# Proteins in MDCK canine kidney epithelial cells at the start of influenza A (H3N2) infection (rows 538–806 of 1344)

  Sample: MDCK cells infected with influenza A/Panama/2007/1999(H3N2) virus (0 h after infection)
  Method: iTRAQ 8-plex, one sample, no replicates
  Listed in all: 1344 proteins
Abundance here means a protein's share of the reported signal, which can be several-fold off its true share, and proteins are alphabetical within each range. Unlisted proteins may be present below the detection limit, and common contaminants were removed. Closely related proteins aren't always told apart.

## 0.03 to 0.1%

| Gene name | Name |
| --- | --- |
| A0A5F4BSL9 | Uncharacterized protein |
| A0A5F4BSW0 | Voltage-dependent anion-selective channel protein 3 |
| A0A5F4BT65 | RRM domain-containing protein |
| A0A5F4BUH3 | Uncharacterized protein |
| A0A5F4BZF6 | J domain-containing protein |
| ADIRF | Adipogenesis regulatory factor |
| AIMP1 | Aminoacyl tRNA synthetase complex interacting multifunctional protein 1 |
| ALDH5A1 | Succinate-semialdehyde dehydrogenase |
| ALDH6A1 | Aldehyde dehydrogenase 6 family member A1 |
| ALDH7A1 | Aldehyde dehydrogenase 7 family member A1 |
| ALDOC | Fructose-bisphosphate aldolase |
| ALYREF | Aly/REF export factor |
| ANXA3 | Annexin |
| Ap2b1 | AP complex subunit beta |
| ARCN1 | Coatomer subunit delta |
| ARF4 | ADP ribosylation factor 4 |
| ARHGAP1 | Cdc42 GTPase-activating protein |
| ARPC2 | Arp2/3 complex 34 kDa subunit |
| ARPC3 | Actin-related protein 2/3 complex subunit 3 |
| ATP5F1D | ATP synthase F1 subunit delta |
| ATP6V1A | H(+)-transporting two-sector ATPase |
| ATP6V1B2 | Vacuolar proton pump subunit B |
| BCLAF1 | BCL2 associated transcription factor 1 |
| BOLA2B | Uncharacterized protein |
| CAPN1 | Calcium-activated neutral proteinase 1 |
| CARS1 | Cysteinyl-tRNA synthetase |
| CAST | Calpain inhibitor |
| CDH1 | Cadherin-1 |
| CGN | Cingulin |
| CHMP4B | Charged multivesicular body protein 4B |
| CLTB | Clathrin light chain |
| CNIH1 | Glia maturation factor |
| COPG1 | Coatomer subunit gamma |
| CORO1C | Coronin |
| CRYAB | Alpha(B)-crystallin |
| CSNK2B | Casein kinase II subunit beta |
| CSTB | Cystatin B |
| CTNND1 | Catenin delta 1 |
| CYP1B1 | Cytochrome P450 family 1 subfamily B member 1 |
| DDX21 | RNA helicase |
| DDX46 | RNA helicase |
| DECR1 | 2,4-dienoyl-CoA reductase 1 |
| DHX15 | RNA helicase |
| DIAPH1 | Diaphanous related formin 1 |
| DKC1 | Dyskerin pseudouridine synthase 1 |
| Drg1 | Developmentally regulated GTP binding protein 1 |
| DYNC1I2 | Dynein cytoplasmic 1 intermediate chain 2 |
| EFHD2 | EF-hand domain family member D2 |
| EIF3D | Eukaryotic translation initiation factor 3 subunit D |
| EIF4E | Eukaryotic translation initiation factor 4E |
| EIF5B | Eukaryotic translation initiation factor 5B |
| ERO1A | Endoplasmic reticulum oxidoreductase 1 alpha |
| ESYT1 | Extended synaptotagmin 1 |
| FAM3C | Protein FAM3C |
| FBL | Fibrillarin |
| FH | Fumarate hydratase, mitochondrial |
| FKBP11 | Peptidylprolyl isomerase |
| FKBP3 | Peptidylprolyl isomerase |
| FKBP5 | Peptidylprolyl isomerase |
| FLII | FLII actin remodeling protein |
| FMR1 | Synaptic functional regulator FMR1 |
| FUCA1 | Alpha-L-fucosidase |
| GANAB | Glucosidase II alpha subunit |
| GSTA4 | Glutathione S-transferase |
| H1-0 | H1.0 linker histone |
| h2afv | Histone H2A |
| HADH | Hydroxyacyl-CoA dehydrogenase |
| HNRNPC | RRM domain-containing protein |
| HSD17B12 | Hydroxysteroid 17-beta dehydrogenase 12 |
| IARS1 | Isoleucyl-tRNA synthetase |
| IDH1 | IDP |
| IGF2BP3 | Insulin like growth factor 2 mRNA binding protein 3 |
| IPO5 | Importin 5 |
| IPO7 | Importin 7 |
| J9PAU6 | Uncharacterized protein |
| LARS1 | Leucyl-tRNA synthetase |
| LETM1 | Leucine zipper-EF-hand-containing transmembrane protein 1 |
| LMNB2 | Lamin B2 |
| LOC100397479 | 40S ribosomal protein S24 |
| LOC101341456 | Tubulin beta chain |
| LOC101341613 | Splicing factor 3b subunit 3 |
| LOC101341748 | Serine and arginine rich splicing factor 3 |
| LOC101341949 | 60S ribosomal protein L8 |
| LOC101346188 | 40S ribosomal protein S21 |
| LOC101346487 | SH3 domain-binding glutamic acid-rich-like protein |
| LOC101353060 | Vacuolar protein sorting-associated protein 29 |
| LOC111139876 | Ubiquitin conjugating enzyme E2 M |
| LOC111148911 | 60S ribosomal protein L9 |
| LOC111150093 | Pre-mRNA-processing factor 19 |
| LOC111160059 | Tyrosine 3-monooxygenase/tryptophan 5-monooxygenase activation protein eta |
| LOC112643623 | Cytochrome c oxidase subunit |
| LOC112647056 | NADH dehydrogenase [ubiquinone] flavoprotein 1, mitochondrial |
| LOC119868838 | Septin |
| LOC478670 | LIM domain containing preferred translocation partner in lipoma |
| LOC610717 | 26S proteasome non-ATPase regulatory subunit 5 |
| LRRC47 | Leucine rich repeat containing 47 |
| MACC1 | MET transcriptional regulator MACC1 |
| MACF1 | Microtubule actin crosslinking factor 1 |
| MATR3 | Matrin 3 |
| MPST | Mercaptopyruvate sulfurtransferase |
| MTA2 | Metastasis associated 1 family member 2 |
| NDRG1 | N-myc downstream-regulated gene 1 protein |
| NSUN2 | NOL1/NOP2/Sun domain family member 2 |
| NUDC | Nuclear distribution protein C homolog |
| NUP93 | Nuclear pore complex protein Nup93 |
| PAPSS1 | 3'-phosphoadenosine-5'-phosphosulfate synthase |
| PARP3 |  |
| PGRMC1 | Progesterone receptor membrane component 1 |
| PNPT1 | Polynucleotide phosphorylase 1 |
| PODXL | Podocalyxin |
| PPA2 | Inorganic diphosphatase |
| PPP2R1B | Protein phosphatase 2 scaffold subunit Abeta |
| PRDX5 | Thioredoxin-dependent peroxiredoxin |
| PSME1 | Proteasome activator subunit 1 |
| PUF60 | 60 kDa poly(U)-binding-splicing factor |
| RIDA | 2-iminobutanoate/2-iminopropanoate deaminase |
| RNH1 | Ribonuclease inhibitor |
| RO60 | Ro60, Y RNA binding protein |
| RPL28 | 60S ribosomal protein L28 |
| RPL35 | 60S ribosomal protein L35 |
| RSL1D1 | Ribosomal L1 domain containing 1 |
| SAE1 | SUMO1 activating enzyme subunit 1 |
| SAFB | Scaffold attachment factor B |
| SARNP | SAP domain containing ribonucleoprotein |
| SDHB | Succinate dehydrogenase [ubiquinone] iron-sulfur subunit, mitochondrial |
| SERPINB1 | Serpin family B member 1 |
| SKP1 | S-phase kinase-associated protein 1 |
| SLC25A24 | Uncharacterized protein |
| SLIRP | SRA stem-loop interacting RNA binding protein |
| SMC2 | Structural maintenance of chromosomes protein |
| SNU13 | Ribonucloprotein |
| SNX5 | Sorting nexin 5 |
| SOD1 | Superoxide dismutase [Cu-Zn] |
| SOD2 | Superoxide dismutase |
| SRI | Sorcin |
| SRP54 | Signal recognition particle 54 kDa protein |
| SRSF4 | Serine and arginine rich splicing factor 4 |
| TARS1 | Threonyl-tRNA synthetase |
| TIAL1 | TIA1 cytotoxic granule associated RNA binding protein like 1 |
| TPD52 | Tumor protein D52 |
| TRAP1 | TNF receptor associated protein 1 |
| TUBA4A | Tubulin alpha chain |
| UGP2 | UTP--glucose-1-phosphate uridylyltransferase |
| USP5 | Ubiquitin carboxyl-terminal hydrolase |
| VASP | Vasodilator-stimulated phosphoprotein |
| VAT1 | Vesicle amine transport 1 |
| VBP1 | Prefoldin subunit 3 |
| VRK1 | VRK serine/threonine kinase 1 |
| YBX3 | Y-box binding protein 3 |

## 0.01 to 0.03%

| Gene name | Name |
| --- | --- |
| ABCF1 | ATP binding cassette subfamily F member 1 |
| ABHD14B | Abhydrolase domain containing 14B |
| APEX1 | DNA-(apurinic or apyrimidinic site) endonuclease |
| APMAP | Adipocyte plasma membrane-associated protein |
| ARL3 | ADP ribosylation factor like GTPase 3 |
| ARPC4 | Actin-related protein 2/3 complex subunit 4 |
| ATP1B1 | Sodium/potassium-transporting ATPase subunit beta-1 |
| BCAP31 | B cell receptor associated protein 31 |
| BCAT2 | Branched-chain-amino-acid aminotransferase |
| BPNT1 | 3'(2'), 5'-bisphosphate nucleotidase 1 |
| CAP1 | Adenylyl cyclase-associated protein |
| CAPNS1 | Calcium-activated neutral proteinase small subunit |
| CAPRIN1 | Cell cycle associated protein 1 |
| CHMP1A | Charged multivesicular body protein 1a |
| CPSF5 | Cleavage and polyadenylation specificity factor subunit 5 |
| CTNNB1 | Catenin beta-1 |
| CYB5A | Cytochrome b5 type A (microsomal) |
| CYP4A11 | Cytochrome P450, family 4, subfamily A, polypeptide 11 |
| DARS1 | Aspartate--tRNA ligase, cytoplasmic |
| DLD | Dihydrolipoyl dehydrogenase |
| DNAJB11 | DnaJ homolog subfamily B member 11 |
| DNM1L | Dynamin-1-like protein |
| DNPEP | Aspartyl aminopeptidase |
| EIF4H | Eukaryotic translation initiation factor 4H |
| EML2 | EMAP like 2 |
| ERP29 | Endoplasmic reticulum resident protein 29 |
| FUBP3 | Far upstream element binding protein 3 |
| GFPT1 | Glutamine--fructose-6-phosphate transaminase (isomerizing) |
| GNAS | Guanine nucleotide-binding protein G(s) subunit alpha |
| Gnb2 | G protein subunit beta 2 |
| GSPT1 | G1 to S phase transition 1 |
| GSTP1 | GST class-pi |
| HCFC1 | Host cell factor C1 |
| HDGF | Heparin binding growth factor |
| HK2 | Hexokinase |
| HSD17B4 | Hydroxysteroid 17-beta dehydrogenase 4 |
| IMPDH2 | Inosine-5'-monophosphate dehydrogenase |
| J9P7Y8 | Uncharacterized protein |
| KHDRBS1 | KH RNA binding domain containing, signal transduction associated 1 |
| LAMP1 | Lysosomal associated membrane protein 1 |
| LLGL2 | LLGL scribble cell polarity complex component 2 |
| LOC100015376 | 40S ribosomal protein S23 |
| LOC100688446 | Uncharacterized protein |
| LOC100751694 | 14-3-3 protein theta |
| LOC100855425 | ATP synthase subunit |
| LOC101341253 | Ubiquitin carboxyl-terminal hydrolase |
| LOC101352801 | RAP1A, member of RAS onco family |
| LOC101356704 | 26S proteasome AAA-ATPase subunit RPT3 |
| LOC111139619 | U2 snRNP auxiliary factor large subunit |
| LOC111142878 | Polyadenylate-binding protein |
| LOC111143442 | Matrin-type domain-containing protein |
| LOC111155444 | Transcription elongation factor A1 |
| LOC111158415 | Serine and arginine rich splicing factor 7 |
| LOC111161882 | LSM7 homolog, U6 small nuclear RNA and mRNA degradation associated |
| LOC112647326 | 60S ribosomal protein L30 |
| LOC610648 | RNA binding motif protein 14 |
| LRRFIP1 | LRR binding FLII interacting protein 1 |
| LYAR | Ly1 antibody reactive |
| MACROH2A1 | Histone H2A |
| MASTL | Serine/threonine-protein kinase greatwall |
| ME2 | Malic enzyme |
| MTHFD1L | Formyltetrahydrofolate synthetase |
| MYH14 | Myosin heavy chain 14 |
| MYO1C | Myosin IC |
| NEK9 | NIMA related kinase 9 |
| NNT | Proton-translocating NAD(P)(+) transhydrogenase |
| NSFL1C | NSFL1 cofactor p47 |
| NT5C3B | 5'-nucleotidase |
| NUCB1 | Nucleobindin-1 |
| NUDT9 | Nudix hydrolase 9 |
| PAPSS2 | 3'-phosphoadenosine-5'-phosphosulfate synthase |
| PDAP1 | PDGFA associated protein 1 |
| PDCD6 | Programmed cell death 6 |
| PDHB | Pyruvate dehydrogenase E1 component subunit beta |
| PFDN2 | Prefoldin subunit 2 |
| PKP2 | Plakophilin 2 |
| PPA1 | Inorganic diphosphatase |
| PPFIBP1 | PPFIA binding protein 1 |
| PRKAR1A | Protein kinase cAMP-dependent type I regulatory subunit alpha |
| PRKAR2A | Protein kinase cAMP-dependent type II regulatory subunit alpha |
| PSMA2 | Proteasome subunit alpha type |
| PSMA6 | Proteasome subunit alpha type |
| PSMB4 | Proteasome subunit beta |
| PSMB5 | Proteasome subunit beta |
| PSMB6 | Proteasome subunit beta |
| PSMB7 | Proteasome subunit beta type-7 |
| PSMD3 | Proteasome 26S subunit, non-ATPase 3 |
| PSMD7 | Proteasome 26S subunit, non-ATPase 7 |
| QDPR | Quinoid dihydropteridine reductase |
| RANBP2 | RAN binding protein 2 |
| ROCK2 | Rho-associated protein kinase 2 |
| RPL15 | Large ribosomal subunit protein eL15 |
| RPLP2 | 60S acidic ribosomal protein P2 |
| RPS26 | 40S ribosomal protein S26 |
| RRM1 | Ribonucleoside-diphosphate reductase |
| S100A13 | S100 calcium binding protein A13 |
| SEC22B | SEC22 vesicle-trafficking protein homolog B |
| SEPT7 | Septin |
| SLC12A2 | Solute carrier family 12 member 2 |
| SLC25A13 | Solute carrier family 25 member 13 |
| SLC25A3 | Phosphate carrier protein, mitochondrial |
| SLC3A2 | Solute carrier family 3 member 2 |
| SMC3 | Structural maintenance of chromosomes protein |
| SNRPN | Small nuclear ribonucleoprotein-associated protein |
| SSB | Small RNA binding exonuclease protection factor La |
| SSRP1 | FACT complex subunit SSRP1 |
| SYPL1 | Synaptophysin like 1 |
| TAF15 | TATA-box binding protein associated factor 15 |
| THBS1 | Thrombospondin 1 |
| THRAP3 | Thyroid hormone receptor associated protein 3 |
| TJP1 | Tight junction protein ZO-1 |
| TKFC | ATP-dependent dihydroxyacetone kinase |
| TMOD2 | Tropomodulin 2 |
| TOP1 | DNA topoisomerase I |
| TPP2 | Tripeptidyl-peptidase 2 |
| UQCRQ | Complex III subunit 8 |
| UTRN | Utrophin |
| VARS1 | Valine--tRNA ligase |
| VPS35 | Vacuolar protein sorting-associated protein 35 |
| XPNPEP1 | X-prolyl aminopeptidase 1 |